CDC16 Anaphase-promoting complex subunit CDC16 in Saccharomyces cerevisiae

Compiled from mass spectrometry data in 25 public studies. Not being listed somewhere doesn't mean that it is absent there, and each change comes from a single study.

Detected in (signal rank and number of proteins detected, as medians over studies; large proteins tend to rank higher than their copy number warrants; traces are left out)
meiotic cells  #1500 of 2600 (1 study)
cultured cells  #2200 of 3800 (16 studies, middle half 2100 to 2700)

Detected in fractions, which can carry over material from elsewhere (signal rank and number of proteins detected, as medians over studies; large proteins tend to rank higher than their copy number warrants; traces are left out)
cultured cells, chromatin  #1100 of 4600 (1 study)

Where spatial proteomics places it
nucleus  yeast cells

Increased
Saccharomyces cerevisiae cells | 2 h recovery vs YPE growth, wild type | 1.9-fold (n=3)
diploid SK1 budding yeast cells | 10 h vs 0 h in sporulation medium | 1.7-fold (n=3)
haploid Saccharomyces cerevisiae cells grown in SCD medium | prior heat shock vs no heat shock, 1 h glucose starvation | 1.6-fold (n=4)

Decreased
chromatin fraction of alpha-factor G1-arrested Saccharomyces cerevisiae cells | Zeocin vs untreated, in wild-type cells | 1.5-fold (n=3)
diploid SK1 budding yeast cells | ndt80 deletion vs wild type, both at 10 h in sporulation medium | 2.1-fold (n=3)
clarified lysate of Saccharomyces cerevisiae BY4742 cells from log-phase culture | desiccated and rehydrated soluble fraction vs total lysate | 1.6-fold (n=3)

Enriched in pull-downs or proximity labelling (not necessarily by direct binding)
streptavidin pull-downs of desthiobiotin-labeled proteins from Saccharomyces cerevisiae cells | DestniID-Odc1 proximity labeling vs empty-vector control | quantified only in DestniID-Odc1 (n=3)

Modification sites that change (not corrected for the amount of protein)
S103 phosphorylation (P09798): Saccharomyces cerevisiae wild-type cells grown in synthetic dextrose complete medium | nitrogen starvation vs exponential growth, wild type | 1.9-fold lower (n=6)
S774 phosphorylation (P09798): Saccharomyces cerevisiae wild-type cells grown in synthetic dextrose complete medium | nitrogen starvation vs exponential growth, wild type | 1.7-fold lower (n=6)
S789 phosphorylation (P09798): Saccharomyces cerevisiae cells grown in SD medium | heat shock vs exponential growth, both untreated | quantified only in exponential untreated (n=3)
T157 phosphorylation (P09798): Saccharomyces cerevisiae wild-type cells grown in synthetic dextrose complete medium | nitrogen starvation vs exponential growth, wild type | 1.9-fold lower (n=6)